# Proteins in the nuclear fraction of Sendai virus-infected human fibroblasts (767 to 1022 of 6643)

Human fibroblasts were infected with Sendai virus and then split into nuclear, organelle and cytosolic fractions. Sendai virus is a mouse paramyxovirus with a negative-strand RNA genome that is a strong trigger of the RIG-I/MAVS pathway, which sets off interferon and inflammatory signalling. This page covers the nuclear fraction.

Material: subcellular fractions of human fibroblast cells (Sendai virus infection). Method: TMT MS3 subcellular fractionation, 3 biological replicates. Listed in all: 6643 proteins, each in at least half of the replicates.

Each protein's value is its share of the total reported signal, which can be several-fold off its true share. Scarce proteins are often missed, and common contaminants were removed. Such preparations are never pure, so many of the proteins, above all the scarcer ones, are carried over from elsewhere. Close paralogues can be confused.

| rank | gene | protein | share (%) |
| --- | --- | --- | --- |
| 767 | EPHA2 | Ephrin type-A receptor 2 | 0.029 |
| 768 | NBN | Nibrin | 0.029 |
| 769 | POGLUT3 | Protein O-glucosyltransferase 3 | 0.029 |
| 770 | PLRG1 | Pleiotropic regulator 1 | 0.029 |
| 771 | YARS1 | Tyrosine--tRNA ligase, cytoplasmic | 0.029 |
| 772 | SKIC3 | Superkiller complex protein 3 | 0.029 |
| 773 | MYH14 | Myosin-14 | 0.029 |
| 774 | LTBP1 | Latent-transforming growth factor beta-binding protein 1 | 0.029 |
| 775 | HSPH1 | Heat shock protein 105 kDa | 0.029 |
| 776 | HEXB | Beta-hexosaminidase subunit beta | 0.029 |
| 777 | COL5A2 | Collagen alpha-2(V) chain | 0.029 |
| 778 | RNMT | mRNA cap guanine-N(7) methyltransferase | 0.029 |
| 779 | CDH2 | Cadherin-2 | 0.029 |
| 780 | PSMC2 | 26S proteasome regulatory subunit 7 | 0.029 |
| 781 | PAPSS2 | Bifunctional 3'-phosphoadenosine 5'-phosphosulfate synthase 2 | 0.029 |
| 782 | WIZ | Protein Wiz | 0.028 |
| 783 | RPL30 | Large ribosomal subunit protein eL30 | 0.028 |
| 784 | ERC1 | ELKS/Rab6-interacting/CAST family member 1 | 0.028 |
| 785 | ARPC2 | Actin-related protein 2/3 complex subunit 2 | 0.028 |
| 786 | PCK2 | Phosphoenolpyruvate carboxykinase [GTP], mitochondrial | 0.028 |
| 787 | NXF1 | Nuclear RNA export factor 1 | 0.028 |
| 788 | SRSF4 | Serine/arginine-rich splicing factor 4 | 0.028 |
| 789 | AFDN | Afadin | 0.028 |
| 790 | HK2 | Hexokinase-2 | 0.028 |
| 791 | RBBP6 | E3 ubiquitin-protein ligase RBBP6 | 0.028 |
| 792 | PSMC4 | 26S proteasome regulatory subunit 6B | 0.028 |
| 793 | EIF3L | Eukaryotic translation initiation factor 3 subunit L | 0.028 |
| 794 | SLIT2 | Slit homolog 2 protein | 0.028 |
| 795 | ERLIN1 | Erlin-1 | 0.028 |
| 796 | DLG5 | Disks large homolog 5 | 0.028 |
| 797 | WDR1 | WD repeat-containing protein 1 | 0.028 |
| 798 | RSU1 | Ras suppressor protein 1 | 0.028 |
| 799 | ATP5PD | ATP synthase peripheral stalk subunit d, mitochondrial | 0.028 |
| 800 | RAVER1 | Ribonucleoprotein PTB-binding 1 | 0.028 |
| 801 | NBAS | NBAS subunit of NRZ tethering complex | 0.028 |
| 802 | CDKN2AIP | CDKN2A-interacting protein | 0.028 |
| 803 | ARHGEF2 | Rho guanine nucleotide exchange factor 2 | 0.028 |
| 804 | MLEC | Malectin | 0.028 |
| 805 | GOLGA3 | Golgin subfamily A member 3 | 0.028 |
| 806 | DCTN1 | Dynactin subunit 1 | 0.028 |
| 807 | SUGP2 | SURP and G-patch domain-containing protein 2 | 0.028 |
| 808 | AFAP1 | Actin filament-associated protein 1 | 0.028 |
| 809 | GATAD2A | Transcriptional repressor p66-alpha | 0.028 |
| 810 | COPS4 | COP9 signalosome complex subunit 4 | 0.028 |
| 811 | SNRNP40 | U5 small nuclear ribonucleoprotein 40 kDa protein | 0.028 |
| 812 | PARN | Poly(A)-specific ribonuclease PARN | 0.028 |
| 813 | CDK11B | Cyclin-dependent kinase 11B | 0.028 |
| 814 | EIF5B | Eukaryotic translation initiation factor 5B | 0.028 |
| 815 | UBAP2L | Ubiquitin-associated protein 2-like | 0.028 |
| 816 | SCAF11 | Protein SCAF11 | 0.028 |
| 817 | TMX3 | Protein disulfide-isomerase TMX3 | 0.028 |
| 818 | CDC42BPB | Serine/threonine-protein kinase MRCK beta | 0.028 |
| 819 | SRP72 | Signal recognition particle subunit SRP72 | 0.028 |
| 820 | ZYX | Zyxin | 0.028 |
| 821 | GCC2 | GRIP and coiled-coil domain-containing protein 2 | 0.028 |
| 822 | GMPS | GMP synthase [glutamine-hydrolyzing] | 0.028 |
| 823 | VARS1 | Valine--tRNA ligase | 0.027 |
| 824 | ZMPSTE24 | CAAX prenyl protease 1 homolog | 0.027 |
| 825 | UQCRC2 | Cytochrome b-c1 complex subunit 2, mitochondrial | 0.027 |
| 826 | LYAR | Cell growth-regulating nucleolar protein | 0.027 |
| 827 | CRTAP | Cartilage-associated protein | 0.027 |
| 828 | RPL18A | Large ribosomal subunit protein eL20 | 0.027 |
| 829 | KIF2C | Kinesin-like protein KIF2C | 0.027 |
| 830 | RPL24 | Large ribosomal subunit protein eL24 | 0.027 |
| 831 | GOLGA2 | Golgin subfamily A member 2 | 0.027 |
| 832 | ITGA1 | Integrin alpha-1 | 0.027 |
| 833 | SLC3A2 | Amino acid transporter heavy chain SLC3A2 | 0.027 |
| 834 | AFG3L2 | Mitochondrial inner membrane m-AAA protease component AFG3L2 | 0.027 |
| 835 | CPSF1 | Cleavage and polyadenylation specificity factor subunit 1 | 0.027 |
| 836 | MYO5A | Unconventional myosin-Va | 0.027 |
| 837 | NSF | Vesicle-fusing ATPase | 0.027 |
| 838 | LIG1 | DNA ligase 1 | 0.027 |
| 839 | DHX16 | Pre-mRNA-splicing factor ATP-dependent RNA helicase DHX16 | 0.027 |
| 840 | STAG1 | Cohesin subunit SA-1 | 0.027 |
| 841 | EMD | Emerin | 0.027 |
| 842 | TRIM25 | E3 ubiquitin/ISG15 ligase TRIM25 | 0.027 |
| 843 | IRF2BP1 | Interferon regulatory factor 2-binding protein 1 | 0.027 |
| 844 | EHD1 | EH domain-containing protein 1 | 0.027 |
| 845 | ZC3H18 | Zinc finger CCCH domain-containing protein 18 | 0.027 |
| 846 | RPS16 | Small ribosomal subunit protein uS9 | 0.027 |
| 847 | CDC73 | Parafibromin | 0.027 |
| 848 | IFIT2 | Interferon-induced protein with tetratricopeptide repeats 2 | 0.027 |
| 849 | KDM1A | Lysine-specific histone demethylase 1A | 0.027 |
| 850 | PICALM | Phosphatidylinositol-binding clathrin assembly protein | 0.027 |
| 851 | CD109 | CD109 antigen | 0.027 |
| 852 | SCFD1 | Sec1 family domain-containing protein 1 | 0.027 |
| 853 | VASP | Vasodilator-stimulated phosphoprotein | 0.027 |
| 854 | SEC31A | Protein transport protein Sec31A | 0.027 |
| 855 | DNM2 | Dynamin-2 | 0.027 |
| 856 | APMAP | Adipocyte plasma membrane-associated protein | 0.027 |
| 857 | MBNL1 | Muscleblind-like protein 1 | 0.027 |
| 858 | NKRF | NF-kappa-B-repressing factor | 0.027 |
| 859 | SMARCE1 | SWI/SNF-related matrix-associated actin-dependent regulator of chromatin subfamily E member 1 | 0.027 |
| 860 | PTK7 | Inactive tyrosine-protein kinase 7 | 0.027 |
| 861 | ACAA2 | 3-ketoacyl-CoA thiolase, mitochondrial | 0.027 |
| 862 | ZMYND8 | MYND-type zinc finger-containing chromatin reader ZMYND8 | 0.027 |
| 863 | TPM1 | Tropomyosin alpha-1 chain | 0.027 |
| 864 | KNL1 | Outer kinetochore KNL1 complex subunit KNL1 | 0.027 |
| 865 | RAB1A | Ras-related protein Rab-1A | 0.027 |
| 866 | EIF2S2 | Eukaryotic translation initiation factor 2 subunit 2 | 0.026 |
| 867 | P3H3 | Prolyl 3-hydroxylase 3 | 0.026 |
| 868 | RPL11 | Large ribosomal subunit protein uL5 | 0.026 |
| 869 | AKAP8 | A-kinase anchor protein 8 | 0.026 |
| 870 | ATP5F1C | ATP synthase F(1) complex subunit gamma, mitochondrial | 0.026 |
| 871 | VRK1 | Serine/threonine-protein kinase VRK1 | 0.026 |
| 872 | SH3BP4 | SH3 domain-binding protein 4 | 0.026 |
| 873 | RBM27 | RNA-binding protein 27 | 0.026 |
| 874 | PPP1R10 | Serine/threonine-protein phosphatase 1 regulatory subunit 10 | 0.026 |
| 875 | UGDH | UDP-glucose 6-dehydrogenase | 0.026 |
| 876 | ECHS1 | Enoyl-CoA hydratase, mitochondrial | 0.026 |
| 877 | HSD17B10 | 3-hydroxyacyl-CoA dehydrogenase type-2 | 0.026 |
| 878 | MPHOSPH10 | U3 small nucleolar ribonucleoprotein protein MPP10 | 0.026 |
| 879 | FNDC3B | Fibronectin type III domain-containing protein 3B | 0.026 |
| 880 | HMGB3 | High mobility group protein B3 | 0.026 |
| 881 | SEC23A | Protein transport protein Sec23A | 0.026 |
| 882 | TOPBP1 | DNA topoisomerase 2-binding protein 1 | 0.026 |
| 883 | HSPE1 | 10 kDa heat shock protein, mitochondrial | 0.026 |
| 884 | COMT | Catechol O-methyltransferase | 0.026 |
| 885 | RPL35A | Large ribosomal subunit protein eL33 | 0.026 |
| 886 | KANK2 | KN motif and ankyrin repeat domain-containing protein 2 | 0.026 |
| 887 | CENPE | Centromere-associated protein E | 0.026 |
| 888 | DNAJC8 | DnaJ homolog subfamily C member 8 | 0.026 |
| 889 | MYPN | Myopalladin | 0.026 |
| 890 | LASP1 | LIM and SH3 domain protein 1 | 0.026 |
| 891 | ACTR2 | Actin-related protein 2 | 0.026 |
| 892 | CREBBP | CREB-binding protein | 0.026 |
| 893 | RPS15 | Small ribosomal subunit protein uS19 | 0.026 |
| 894 | PSME3 | Proteasome activator complex subunit 3 | 0.026 |
| 895 | ROCK1 | Rho-associated protein kinase 1 | 0.026 |
| 896 | NCBP1 | Nuclear cap-binding protein subunit 1 | 0.026 |
| 897 | PRRC2A | Protein PRRC2A | 0.026 |
| 898 | XPO5 | Exportin-5 | 0.026 |
| 899 | OAT | Ornithine aminotransferase, mitochondrial | 0.026 |
| 900 | RPLP0P6 | Putative ribosomal protein uL10-like | 0.026 |
| 901 | GSTK1 | Glutathione S-transferase kappa 1 | 0.025 |
| 902 | PUM3 | Pumilio homolog 3 | 0.025 |
| 903 | FBLN2 | Fibulin-2 | 0.025 |
| 904 | PTPN1 | Tyrosine-protein phosphatase non-receptor type 1 | 0.025 |
| 905 | FGF2 | Fibroblast growth factor 2 | 0.025 |
| 906 | ERAP1 | Endoplasmic reticulum aminopeptidase 1 | 0.025 |
| 907 | SRSF9 | Serine/arginine-rich splicing factor 9 | 0.025 |
| 908 | EXOC2 | Exocyst complex component 2 | 0.025 |
| 909 | STAU1 | Double-stranded RNA-binding protein Staufen homolog 1 | 0.025 |
| 910 | ABCF2 | ATP-binding cassette sub-family F member 2 | 0.025 |
| 911 | PHLDB1 | Pleckstrin homology-like domain family B member 1 | 0.025 |
| 912 | PRDX3 | Thioredoxin-dependent peroxide reductase, mitochondrial | 0.025 |
| 913 | RPS12 | Small ribosomal subunit protein eS12 | 0.025 |
| 914 | SHCBP1 | SHC SH2 domain-binding protein 1 | 0.025 |
| 915 | FANCI | Fanconi anemia group I protein | 0.025 |
| 916 | NUP88 | Nuclear pore complex protein Nup88 | 0.025 |
| 917 | ATXN2L | Ataxin-2-like protein | 0.025 |
| 918 | ZC3H11A | Zinc finger CCCH domain-containing protein 11A | 0.025 |
| 919 | CLIC4 | Chloride intracellular channel protein 4 | 0.025 |
| 920 | H1-10 | Histone H1.10 | 0.025 |
| 921 | TIMM44 | Mitochondrial import inner membrane translocase subunit TIM44 | 0.025 |
| 922 | RPL13 | Large ribosomal subunit protein eL13 | 0.025 |
| 923 | ZCCHC8 | Zinc finger CCHC domain-containing protein 8 | 0.025 |
| 924 | NUP85 | Nuclear pore complex protein Nup85 | 0.025 |
| 925 | MVP | Major vault protein | 0.025 |
| 926 | PDIA5 | Protein disulfide-isomerase A5 | 0.025 |
| 927 | POLA1 | DNA polymerase alpha catalytic subunit | 0.025 |
| 928 | BTF3 | Transcription factor BTF3 | 0.025 |
| 929 | MSH3 | DNA mismatch repair protein Msh3 | 0.025 |
| 930 | EIF5A | Eukaryotic translation initiation factor 5A-1 | 0.025 |
| 931 | PCNT | Pericentrin | 0.025 |
| 932 | NOP14 | Nucleolar protein 14 | 0.025 |
| 933 | RPL12 | Large ribosomal subunit protein uL11 | 0.025 |
| 934 | PNPT1 | Polyribonucleotide nucleotidyltransferase 1, mitochondrial | 0.025 |
| 935 | USP14 | Ubiquitin carboxyl-terminal hydrolase 14 | 0.025 |
| 936 | HSDL2 | Hydroxysteroid dehydrogenase-like protein 2 | 0.025 |
| 937 | CDK13 | Cyclin-dependent kinase 13 | 0.025 |
| 938 | TRMT10C | tRNA methyltransferase 10 homolog C | 0.025 |
| 939 | PDHB | Pyruvate dehydrogenase E1 component subunit beta, mitochondrial | 0.025 |
| 940 | RPS6 | Small ribosomal subunit protein eS6 | 0.025 |
| 941 | RAI1 | Retinoic acid-induced protein 1 | 0.025 |
| 942 | TBL3 | Transducin beta-like protein 3 | 0.025 |
| 943 | SREK1 | Splicing regulatory glutamine/lysine-rich protein 1 | 0.025 |
| 944 | SCAF4 | SR-related and CTD-associated factor 4 | 0.025 |
| 945 | UTP18 | U3 small nucleolar RNA-associated protein 18 homolog | 0.025 |
| 946 | INCENP | Inner centromere protein | 0.025 |
| 947 | SYMPK | Symplekin | 0.025 |
| 948 | XRN1 | 5'-3' exoribonuclease 1 | 0.025 |
| 949 | NCAPD3 | Condensin-2 complex subunit D3 | 0.025 |
| 950 | RPS15A | Small ribosomal subunit protein uS8 | 0.025 |
| 951 | STT3A | Dolichyl-diphosphooligosaccharide--protein glycosyltransferase subunit STT3A | 0.025 |
| 952 | CLIP1 | CAP-Gly domain-containing linker protein 1 | 0.025 |
| 953 | LIMS1 | LIM and senescent cell antigen-like-containing domain protein 1 | 0.025 |
| 954 | ALDH7A1 | Alpha-aminoadipic semialdehyde dehydrogenase | 0.025 |
| 955 | GLYR1 | Cytokine-like nuclear factor N-PAC | 0.025 |
| 956 | SDHA | Succinate dehydrogenase [ubiquinone] flavoprotein subunit, mitochondrial | 0.025 |
| 957 | GIGYF2 | GRB10-interacting GYF protein 2 | 0.024 |
| 958 | CUL4A | Cullin-4A | 0.024 |
| 959 | NUCB2 | Nucleobindin-2 | 0.024 |
| 960 | GFM1 | Elongation factor G, mitochondrial | 0.024 |
| 961 | ZNF326 | DBIRD complex subunit ZNF326 | 0.024 |
| 962 | GPKOW | G-patch domain and KOW motifs-containing protein | 0.024 |
| 963 | MORC2 | ATPase MORC2 | 0.024 |
| 964 | IGF2BP2 | Insulin-like growth factor 2 mRNA-binding protein 2 | 0.024 |
| 965 | ASH2L | Set1/Ash2 histone methyltransferase complex subunit ASH2 | 0.024 |
| 966 | PTBP3 | Polypyrimidine tract-binding protein 3 | 0.024 |
| 967 | RPL15 | Large ribosomal subunit protein eL15 | 0.024 |
| 968 | RBM12 | RNA-binding protein 12 | 0.024 |
| 969 | DLST | Dihydrolipoyllysine-residue succinyltransferase component of 2-oxoglutarate dehydrogenase complex, mitochondrial | 0.024 |
| 970 | COL3A1 | Collagen alpha-1(III) chain | 0.024 |
| 971 | TM9SF3 | Transmembrane 9 superfamily member 3 | 0.024 |
| 972 | ACAD9 | Complex I assembly factor ACAD9, mitochondrial | 0.024 |
| 973 | COBLL1 | Cordon-bleu protein-like 1 | 0.024 |
| 974 | EIF2S3 | Eukaryotic translation initiation factor 2 subunit 3 | 0.024 |
| 975 | EIF2A | Eukaryotic translation initiation factor 2A | 0.024 |
| 976 | TRAP1 | Heat shock protein 75 kDa, mitochondrial | 0.024 |
| 977 | NUP188 | Nucleoporin NUP188 | 0.024 |
| 978 | BZW1 | eIF5-mimic protein 2 | 0.024 |
| 979 | DIAPH3 | Protein diaphanous homolog 3 | 0.024 |
| 980 | PDCD6IP | Programmed cell death 6-interacting protein | 0.024 |
| 981 | EIF3I | Eukaryotic translation initiation factor 3 subunit I | 0.024 |
| 982 | RBM6 | RNA-binding protein 6 | 0.024 |
| 983 | NSD3 | Histone-lysine N-methyltransferase NSD3 | 0.024 |
| 984 | DECR1 | 2,4-dienoyl-CoA reductase [(3E)-enoyl-CoA-producing], mitochondrial | 0.024 |
| 985 | YWHAZ | 14-3-3 protein zeta/delta | 0.024 |
| 986 | TMF1 | TATA element modulatory factor | 0.024 |
| 987 | H2BC20P | Putative histone H2B type 2-C | 0.024 |
| 988 | USP39 | Ubiquitin carboxyl-terminal hydrolase 39 | 0.024 |
| 989 | EIF3E | Eukaryotic translation initiation factor 3 subunit E | 0.024 |
| 990 | CLASP1 | CLIP-associating protein 1 | 0.024 |
| 991 | NUSAP1 | Nucleolar and spindle-associated protein 1 | 0.024 |
| 992 | AK2 | Adenylate kinase 2, mitochondrial | 0.024 |
| 993 | DOCK5 | Dedicator of cytokinesis protein 5 | 0.024 |
| 994 | NUCB1 | Nucleobindin-1 | 0.024 |
| 995 | L1CAM | Neural cell adhesion molecule L1 | 0.024 |
| 996 | EIF3M | Eukaryotic translation initiation factor 3 subunit M | 0.024 |
| 997 | TBL2 | Transducin beta-like protein 2 | 0.023 |
| 998 | FKBP7 | Peptidyl-prolyl cis-trans isomerase FKBP7 | 0.023 |
| 999 | CUL1 | Cullin-1 | 0.023 |
| 1000 | TJP2 | Tight junction protein 2 | 0.023 |
| 1001 | SLFN5 | Schlafen family member 5 | 0.023 |
| 1002 | FMC1 | Protein FMC1 homolog | 0.023 |
| 1003 | H1-0 | Histone H1.0 | 0.023 |
| 1004 | SPTLC1 | Serine palmitoyltransferase 1 | 0.023 |
| 1005 | DDX10 | Probable ATP-dependent RNA helicase DDX10 | 0.023 |
| 1006 | RARS1 | Arginine--tRNA ligase, cytoplasmic | 0.023 |
| 1007 | DIAPH1 | Protein diaphanous homolog 1 | 0.023 |
| 1008 | PCBP3 | Poly(rC)-binding protein 3 | 0.023 |
| 1009 | ETF1 | Eukaryotic peptide chain release factor subunit 1 | 0.023 |
| 1010 | ALDH2 | Aldehyde dehydrogenase, mitochondrial | 0.023 |
| 1011 | CBX1 | Chromobox protein homolog 1 | 0.023 |
| 1012 | GRPEL1 | GrpE protein homolog 1, mitochondrial | 0.023 |
| 1013 | EHD4 | EH domain-containing protein 4 | 0.023 |
| 1014 | CLPX | ATP-dependent clpX-like chaperone, mitochondrial | 0.023 |
| 1015 | SMARCB1 | SWI/SNF-related matrix-associated actin-dependent regulator of chromatin subfamily B member 1 | 0.023 |
| 1016 | PLCB3 | 1-phosphatidylinositol 4,5-bisphosphate phosphodiesterase beta-3 | 0.023 |
| 1017 | LARS1 | Leucine--tRNA ligase, cytoplasmic | 0.023 |
| 1018 | SLC25A5 | ADP/ATP translocase 2 | 0.023 |
| 1019 | YBX1 | Y-box-binding protein 1 | 0.023 |
| 1020 | PCBP1 | Poly(rC)-binding protein 1 | 0.023 |
| 1021 | XPC | DNA repair protein complementing XP-C cells | 0.023 |
| 1022 | ETFB | Electron transfer flavoprotein subunit beta | 0.023 |